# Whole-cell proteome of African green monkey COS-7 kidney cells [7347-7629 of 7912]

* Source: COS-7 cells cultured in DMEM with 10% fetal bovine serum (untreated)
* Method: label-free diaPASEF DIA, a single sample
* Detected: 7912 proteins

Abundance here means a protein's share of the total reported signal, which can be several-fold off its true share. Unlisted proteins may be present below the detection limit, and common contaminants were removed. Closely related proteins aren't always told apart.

* PUS10 – tRNA pseudouridine synthase Pus10: 7.9 ppm
* KIAA1958 – KIAA1958: 7.9 ppm
* ELFN2 – Extracellular leucine rich repeat and fibronectin type III domain containing 2: 7.8 ppm
* ALG6 – Alpha-1,3-glucosyltransferase: 7.8 ppm
* TNIP1 – TNFAIP3-interacting protein 1: 7.8 ppm
* MTERF1 – Transcription termination factor 1, mitochondrial: 7.8 ppm
* DSTYK – Dual serine/threonine and tyrosine protein kinase: 7.8 ppm
* ARHGEF26 – Rho guanine nucleotide exchange factor 26: 7.8 ppm
* ZSWIM9 – Zinc finger SWIM-type containing 9: 7.8 ppm
* MON1A – Vacuolar fusion protein MON1 homolog: 7.8 ppm
* ZNF652 – Zinc finger protein 652: 7.8 ppm
* HOXC9 – Homeobox protein: 7.8 ppm
* CCDC32 – Coiled-coil domain containing 32: 7.8 ppm
* SFMBT1 – Scm like with four mbt domains 1: 7.8 ppm
* ETNK1 – ethanolamine kinase: 7.8 ppm
* GFRA1 – GDNF family receptor alpha-1: 7.8 ppm
* ITGB3BP – Centromere protein R: 7.8 ppm
* BLZF1 – Basic leucine zipper nuclear factor 1: 7.7 ppm
* PWWP2B – PWWP domain containing 2B: 7.7 ppm
* CFAP418 – Cilia- and flagella-associated protein 418: 7.7 ppm
* RAB28 – Ras-related protein Rab-28: 7.7 ppm
* PRAG1 – Inactive tyrosine-protein kinase PRAG1: 7.7 ppm
* ANO8 – Anoctamin: 7.7 ppm
* LRRN4 – Leucine rich repeat neuronal 4: 7.7 ppm
* SMPD2 – Sphingomyelin phosphodiesterase 2: 7.7 ppm
* BLTP1 – Bridge-like lipid transfer protein family member 1: 7.7 ppm
* PLEKHG4B – Pleckstrin homology and RhoGEF domain containing G4B: 7.7 ppm
* HSD3B7 – 3 beta-hydroxysteroid dehydrogenase type 7: 7.7 ppm
* PIGH – Phosphatidylinositol glycan anchor biosynthesis class H: 7.7 ppm
* TBX2 – T-box transcription factor 2: 7.7 ppm
* HDAC8 – Histone deacetylase 8: 7.7 ppm
* ZNF709 – Zinc finger protein 709: 7.7 ppm
* ATF3 – Activating transcription factor 3: 7.7 ppm
* SIPA1L1 – Signal induced proliferation associated 1 like 1: 7.6 ppm
* MAP4K2 – Mitogen-activated protein kinase kinase kinase kinase: 7.6 ppm
* MFHAS1 – Multifunctional ROCO family signaling regulator 1: 7.6 ppm
* KCTD15 – Potassium channel tetramerization domain containing 15: 7.6 ppm
* DLG3 – Discs large MAGUK scaffold protein 3: 7.6 ppm
* HPS1 – HPS1 biogenesis of lysosomal organelles complex 3 subunit 1: 7.6 ppm
* MAGI1 – Membrane-associated guanylate kinase, WW and PDZ domain-containing protein 1: 7.6 ppm
* A0A0D9RAX3 – Zinc finger protein 195: 7.6 ppm
* PIGX – Phosphatidylinositol-glycan biosynthesis class X protein: 7.6 ppm
* L3HYPDH – trans-L-3-hydroxyproline dehydratase: 7.6 ppm
* IFT46 – Intraflagellar transport protein 46 homolog: 7.5 ppm
* TMCC1 – Transmembrane and coiled-coil domain family 1: 7.5 ppm
* MED28 – Mediator of RNA polymerase II transcription subunit 28: 7.5 ppm
* ZNF250 – Zinc finger protein 250: 7.5 ppm
* CSPP1 – Centrosome and spindle pole associated protein 1: 7.5 ppm
* TUBE1 – Tubulin epsilon chain: 7.5 ppm
* CMTR2 – Cap-specific mRNA (nucleoside-2'-O-)-methyltransferase 2: 7.5 ppm
* MAP3K6 – mitogen-activated protein kinase kinase kinase: 7.5 ppm
* RGS19 – Regulator of G protein signaling 19: 7.5 ppm
* DNASE1L1 – Deoxyribonuclease: 7.5 ppm
* CRTC3 – CREB regulated transcription coactivator 3: 7.5 ppm
* SP1 – Sp1 transcription factor: 7.5 ppm
* ZBTB2 – Zinc finger and BTB domain containing 2: 7.5 ppm
* BTBD1 – BTB domain containing 1: 7.5 ppm
* PABPC5 – Polyadenylate-binding protein 5: 7.5 ppm
* PROCR – Endothelial protein C receptor: 7.5 ppm
* NAP1L5 – Nucleosome assembly protein 1 like 5: 7.4 ppm
* MTBP – MDM2 binding protein: 7.4 ppm
* EFCAB7 – EF-hand calcium-binding domain-containing protein 7: 7.4 ppm
* MAN1C1 – alpha-1,2-Mannosidase: 7.4 ppm
* RNF168 – E3 ubiquitin-protein ligase RNF168: 7.4 ppm
* JADE2 – Jade family PHD finger 2: 7.4 ppm
* CRY1 – Cryptochrome-1: 7.4 ppm
* SNX32 – Sorting nexin: 7.4 ppm
* AKT3 – non-specific serine/threonine protein kinase: 7.4 ppm
* PRKCH – Protein kinase C eta type: 7.4 ppm
* PREX1 – Phosphatidylinositol 3,4,5-trisphosphate-dependent Rac exchanger 1 protein: 7.4 ppm
* CHM – Rab proteins geranylgeranyltransferase component A: 7.4 ppm
* PCDH9 – Protocadherin 9: 7.4 ppm
* EEIG2 – EEIG family member 2: 7.4 ppm
* UBOX5 – U-box domain containing 5: 7.4 ppm
* AZI2 – 5-azacytidine-induced protein 2: 7.4 ppm
* CCDC9B – Coiled-coil domain containing 9B: 7.3 ppm
* STARD10 – START domain-containing protein 10: 7.3 ppm
* CTSC – Dipeptidyl peptidase 1: 7.3 ppm
* RNF146 – E3 ubiquitin-protein ligase: 7.3 ppm
* SGCE – Epsilon-sarcoglycan: 7.3 ppm
* KLHL21 – Kelch like family member 21: 7.3 ppm
* LYRM2 – LYR motif-containing protein 2: 7.3 ppm
* MLXIP – MLX interacting protein: 7.3 ppm
* SESTD1 – SEC14 domain and spectrin repeat-containing protein 1: 7.3 ppm
* IDUA – Alpha-L-iduronidase: 7.3 ppm
* MED19 – Mediator of RNA polymerase II transcription subunit 19: 7.3 ppm
* RFX7 – Regulatory factor X7: 7.3 ppm
* CIB1 – Calcium and integrin-binding protein 1: 7.3 ppm
* SSX2IP – SSX family member 2 interacting protein: 7.3 ppm
* TMUB2 – Transmembrane and ubiquitin like domain containing 2: 7.3 ppm
* SPRY2 – Protein sprouty homolog 2: 7.2 ppm
* LZTS2 – Leucine zipper putative tumor suppressor 2: 7.2 ppm
* CPA4 – Carboxypeptidase A4: 7.2 ppm
* POLH – DNA polymerase eta: 7.2 ppm
* F3 – Tissue factor: 7.2 ppm
* TXNL4B – Thioredoxin-like protein: 7.2 ppm
* SLX4IP – SLX4 interacting protein: 7.2 ppm
* ATG12 – Ubiquitin-like protein ATG12: 7.2 ppm
* ZNF511 – Zinc finger protein 511: 7.2 ppm
* TCAIM – T cell activation inhibitor, mitochondrial: 7.2 ppm
* ZKSCAN8 – Zinc finger protein with KRAB and SCAN domains 8: 7.2 ppm
* JCAD – Junctional cadherin 5 associated: 7.2 ppm
* MEX3C – Mex-3 RNA binding family member C: 7.2 ppm
* PLEKHH2 – Pleckstrin homology domain-containing family H member 2: 7.2 ppm
* CEP152 – Centrosomal protein 152: 7.2 ppm
* TRAF3 – TNF receptor-associated factor: 7.2 ppm
* DENND1A – DENN domain containing 1A: 7.2 ppm
* ZNF529 – Zinc finger protein 529: 7.2 ppm
* TCTN3 – Tectonic family member 3: 7.1 ppm
* GORAB – RAB6-interacting golgin: 7.1 ppm
* IER3IP1 – Immediate early response 3-interacting protein 1: 7.1 ppm
* IQSEC2 – IQ motif and Sec7 domain ArfGEF 2: 7.1 ppm
* FBXW5 – F-box/WD repeat-containing protein 5: 7.1 ppm
* EVI5 – Ecotropic viral integration site 5: 7.1 ppm
* CEP57 – Centrosomal protein of 57 kDa: 7.1 ppm
* CUL7 – Cullin 7: 7.1 ppm
* HAUS7 – HAUS augmin like complex subunit 7: 7.1 ppm
* MOCS1 – Molybdenum cofactor biosynthesis protein 1: 7.1 ppm
* SNX13 – Sorting nexin-13: 7.1 ppm
* ZFP64 – ZFP64 zinc finger protein: 7.1 ppm
* SLC25A33 – Solute carrier family 25 member 33: 7.1 ppm
* MTMR14 – Myotubularin related protein 14: 7.1 ppm
* ARL6 – ADP-ribosylation factor-like protein 6: 7.1 ppm
* FAM114A1 – Family with sequence similarity 114 member A1: 7.1 ppm
* PCOLCE2 – Procollagen C-endopeptidase enhancer 2: 7 ppm
* CMPK2 – UMP-CMP kinase 2, mitochondrial: 7 ppm
* A0A0D9S0D1 – C2H2-type domain-containing protein: 7 ppm
* FBXO2 – F-box protein 2: 7 ppm
* PACS2 – Phosphofurin acidic cluster sorting protein 2: 7 ppm
* SYDE2 – Synapse defective Rho GTPase homolog 2: 7 ppm
* KIAA0513 – KIAA0513: 7 ppm
* FKBP14 – peptidylprolyl isomerase: 7 ppm
* VPS54 – Vacuolar protein sorting-associated protein 54: 7 ppm
* KLHL15 – Kelch-like protein 15: 7 ppm
* ATP13A2 – Polyamine-transporting ATPase 13A2: 7 ppm
* PDP2 – [Pyruvate dehydrogenase [acetyl-transferring]]-phosphatase 2, mitochondrial: 6.9 ppm
* PDE8A – Phosphodiesterase: 6.9 ppm
* ITGA4 – Integrin alpha-4: 6.9 ppm
* A0A0D9S2Q8 – Caspase recruitment domain-containing protein 8: 6.9 ppm
* UGT8 – 2-hydroxyacylsphingosine 1-beta-galactosyltransferase: 6.9 ppm
* AGPAT4 – 1-acyl-sn-glycerol-3-phosphate acyltransferase delta: 6.9 ppm
* LDOC1 – LDOC1 regulator of NFKB signaling: 6.9 ppm
* NDUFB11 – NADH dehydrogenase [ubiquinone] 1 beta subcomplex subunit 11, mitochondrial: 6.9 ppm
* AOC1 – Amine oxidase: 6.9 ppm
* COL1A1 – Collagen type I alpha 1 chain: 6.8 ppm
* LIN37 – Lin-37 DREAM MuvB core complex component: 6.8 ppm
* A0A0D9S8N4 – C2H2-type domain-containing protein: 6.8 ppm
* ILRUN – Protein ILRUN: 6.8 ppm
* FBXO45 – F-box/SPRY domain-containing protein 1: 6.8 ppm
* HELQ – Helicase POLQ-like: 6.8 ppm
* HPCAL4 – Hippocalcin-like protein 4: 6.8 ppm
* ULBP3 – UL16 binding protein 3: 6.8 ppm
* TMEM98 – Transmembrane protein 98: 6.8 ppm
* RIN3 – Ras and Rab interactor 3: 6.8 ppm
* DCAF15 – DDB1 and CUL4 associated factor 15: 6.8 ppm
* DCLRE1C – Protein artemis: 6.8 ppm
* HAL – Histidine ammonia-lyase: 6.8 ppm
* ELL2 – Elongation factor for RNA polymerase II 2: 6.7 ppm
* SLF2 – SMC5-SMC6 complex localization factor 2: 6.7 ppm
* CCDC102A – Coiled-coil domain-containing protein 102A: 6.7 ppm
* CRACD – Capping protein inhibiting regulator of actin dynamics: 6.7 ppm
* DNMBP – Dynamin-binding protein: 6.7 ppm
* RARA – Retinoic acid receptor alpha: 6.7 ppm
* KLHDC10 – Kelch domain-containing protein 10: 6.7 ppm
* PIBF1 – Progesterone immunomodulatory binding factor 1: 6.7 ppm
* SLC9A7 – Sodium/hydrogen exchanger: 6.7 ppm
* HMGXB4 – High mobility group protein 2-like 1: 6.7 ppm
* SLC29A2 – Equilibrative nucleoside transporter 2: 6.7 ppm
* IL13RA1 – Interleukin-13 receptor subunit alpha-1: 6.7 ppm
* TGIF2 – Homeobox protein TGIF2LX: 6.7 ppm
* CEP68 – Centrosomal protein of 68 kDa: 6.7 ppm
* CCNDBP1 – Cyclin-D1-binding protein 1: 6.7 ppm
* RASAL1 – RAS protein activator like 1: 6.6 ppm
* ARFGEF3 – ARFGEF family member 3: 6.6 ppm
* TEAD4 – TEA domain transcription factor 4: 6.6 ppm
* KCTD14 – Potassium channel tetramerization domain containing 14: 6.6 ppm
* MAST3 – non-specific serine/threonine protein kinase: 6.6 ppm
* RUSC1 – RUN and SH3 domain containing 1: 6.6 ppm
* PLCB1 – 1-phosphatidylinositol 4,5-bisphosphate phosphodiesterase: 6.6 ppm
* SHPK – Sedoheptulokinase: 6.6 ppm
* TRMT44 – tRNA (uracil-O(2)-)-methyltransferase: 6.6 ppm
* ZRSR2 – Zinc finger CCCH-type, RNA binding motif and serine/arginine rich 2: 6.6 ppm
* LRIG3 – Leucine rich repeats and immunoglobulin like domains 3: 6.6 ppm
* FBXL3 – F-box and leucine rich repeat protein 3: 6.6 ppm
* STK17B – Serine/threonine-protein kinase 17B: 6.6 ppm
* DCBLD1 – Discoidin, CUB and LCCL domain containing 1: 6.5 ppm
* RWDD2B – RWD domain-containing protein: 6.5 ppm
* ANKS3 – Ankyrin repeat and sterile alpha motif domain containing 3: 6.5 ppm
* RNF6 – RING-type E3 ubiquitin transferase: 6.5 ppm
* USP38 – Ubiquitin specific peptidase 38: 6.5 ppm
* ABHD3 – Phospholipase ABHD3: 6.5 ppm
* ZFYVE26 – Zinc finger FYVE domain-containing protein 26: 6.4 ppm
* GSTM3 – Glutathione S-transferase: 6.4 ppm
* BCOR – BCL6 corepressor: 6.4 ppm
* TSPAN13 – Tetraspanin 13: 6.4 ppm
* FSTL3 – Follistatin-related protein 3: 6.4 ppm
* MXRA7 – Matrix remodeling associated 7: 6.4 ppm
* SFR1 – Swi5-dependent recombination DNA repair protein 1 homolog: 6.4 ppm
* ZBED5 – Zinc finger BED-type containing 5: 6.4 ppm
* SENP6 – Sentrin-specific protease 6: 6.4 ppm
* BRWD3 – Bromodomain and WD repeat-containing protein 3: 6.4 ppm
* TFPI – Tissue factor pathway inhibitor: 6.4 ppm
* ANKRD44 – Ankyrin repeat domain 44: 6.4 ppm
* ACYP2 – Acylphosphatase: 6.4 ppm
* ACSL5 – Long-chain-fatty-acid--CoA ligase: 6.4 ppm
* WSB1 – WD repeat and SOCS box-containing protein 1: 6.4 ppm
* IQCB1 – IQ calmodulin-binding motif-containing protein 1: 6.4 ppm
* A0A0D9R8B3 – DNA (cytosine-5)-methyltransferase N-terminal domain-containing protein: 6.4 ppm
* CLASRP – CLK4 associating serine/arginine rich protein: 6.4 ppm
* PRDM15 – PR domain zinc finger protein 15: 6.4 ppm
* TULP4 – Tubby-related protein 4: 6.3 ppm
* ZHX3 – Zinc fingers and homeoboxes protein 3: 6.3 ppm
* CAB39L – Calcium binding protein 39 like: 6.3 ppm
* BRMS1 – BRMS1 transcriptional repressor and anoikis regulator: 6.3 ppm
* ZCCHC7 – Zinc finger CCHC domain-containing protein 7: 6.3 ppm
* ZFP62 – ZFP62 zinc finger protein: 6.3 ppm
* SYK – Tyrosine-protein kinase: 6.3 ppm
* ASXL2 – ASXL transcriptional regulator 2: 6.3 ppm
* INTS15 – Integrator complex subunit 15: 6.3 ppm
* TOGARAM1 – TOG array regulator of axonemal microtubules protein 1: 6.3 ppm
* ARHGEF10L – Rho guanine nucleotide exchange factor 10-like protein: 6.3 ppm
* DUSP9 – Dual specificity protein phosphatase: 6.3 ppm
* ABHD17C – Alpha/beta hydrolase domain-containing protein 17C: 6.2 ppm
* ITPRIPL2 – ITPRIP like 2: 6.2 ppm
* SLC39A14 – Metal cation symporter ZIP14: 6.2 ppm
* CDIN1 – CDAN1-interacting nuclease 1: 6.2 ppm
* ZNF689 – Zinc finger protein 689: 6.2 ppm
* AP3B2 – AP-3 complex subunit beta: 6.2 ppm
* CEBPA – CCAAT enhancer binding protein alpha: 6.2 ppm
* OFD1 – OFD1 centriole and centriolar satellite protein: 6.2 ppm
* ABITRAM – Protein Abitram: 6.2 ppm
* A0A0D9RW69 – START domain-containing protein: 6.2 ppm
* SGO1 – Shugoshin 1: 6.2 ppm
* ZFAT – Zinc finger protein ZFAT: 6.2 ppm
* FBH1 – F-box DNA helicase 1: 6.2 ppm
* TNKS – Poly [ADP-ribose] polymerase: 6.2 ppm
* PLAT – Plasminogen activator: 6.2 ppm
* CEP95 – Centrosomal protein 95: 6.2 ppm
* LMBRD2 – LMBR1 domain containing 2: 6.2 ppm
* TLR2 – Toll-like receptor 2: 6.2 ppm
* ARID5B – AT-rich interactive domain-containing protein 5B: 6.2 ppm
* CHN1 – Chimaerin: 6.1 ppm
* PNMA1 – PNMA family member 1: 6.1 ppm
* SLC39A9 – Zinc transporter ZIP9: 6.1 ppm
* RASSF5 – Ras association domain-containing protein 5: 6.1 ppm
* SUMF1 – Formylglycine-generating enzyme: 6.1 ppm
* RFXAP – Regulatory factor X associated protein: 6.1 ppm
* ASNSD1 – Asparagine synthetase domain-containing protein 1: 6.1 ppm
* ZNF518A – Zinc finger protein 518A: 6.1 ppm
* DTD2 – D-aminoacyl-tRNA deacylase 2: 6.1 ppm
* BCLAF3 – BCLAF1 and THRAP3 family member 3: 6.1 ppm
* TCF3 – Transcription factor 3: 6.1 ppm
* TMEM87B – Transmembrane protein 87B: 6.1 ppm
* MIEF1 – Mitochondrial elongation factor 1: 6 ppm
* WASF1 – Wiskott-Aldrich syndrome protein family member: 6 ppm
* TRMT13 – tRNA:m(4)X modification enzyme TRM13: 6 ppm
* ZNF627 – Zinc finger protein 627: 6 ppm
* ATG4A – Cysteine protease: 6 ppm
* WHAMM – WASP homolog associated with actin, golgi membranes and microtubules: 6 ppm
* MBOAT2 – Membrane bound O-acyltransferase domain containing 2: 6 ppm
* GORASP1 – Golgi reassembly stacking protein 1: 5.9 ppm
* BBS1 – Bardet-Biedl syndrome 1: 5.9 ppm
* FRS2 – Fibroblast growth factor receptor substrate 2: 5.9 ppm
* MADD – MAP kinase-activating death domain protein: 5.9 ppm
* DHTKD1 – 2-oxoadipate dehydrogenase complex component E1: 5.9 ppm
* ZNF134 – Zinc finger protein 134: 5.9 ppm
* A0A0D9RP58 – Reticulon: 5.9 ppm
* TAB3 – TGF-beta activated kinase 1 (MAP3K7) binding protein 3: 5.9 ppm
* TRIM62 – E3 ubiquitin-protein ligase TRIM62: 5.8 ppm
* DNAJC18 – DnaJ heat shock protein family (Hsp40) member C18: 5.8 ppm
* FBN1 – Fibrillin-1: 5.8 ppm
* A0A0D9S1G9 – non-specific serine/threonine protein kinase: 5.8 ppm
* PYROXD2 – Pyridine nucleotide-disulfide oxidoreductase domain-containing protein 2: 5.8 ppm
* BBS7 – Bardet-Biedl syndrome 7 protein homolog: 5.8 ppm
* PLCE1 – Phosphoinositide phospholipase C: 5.8 ppm
* ABHD15 – Protein ABHD15: 5.8 ppm
* CMC2 – COX assembly mitochondrial protein: 5.8 ppm
* CRYM – Ketimine reductase mu-crystallin: 5.8 ppm
* TLR3 – Toll-like receptor 3: 5.7 ppm
* MCTP2 – Multiple C2 and transmembrane domain-containing protein 2: 5.7 ppm
* DESI2 – Deubiquitinase DESI2: 5.7 ppm
* DYNC2LI1 – Cytoplasmic dynein 2 light intermediate chain 1: 5.7 ppm
* FHIP2B – FHF complex subunit HOOK interacting protein 2B: 5.7 ppm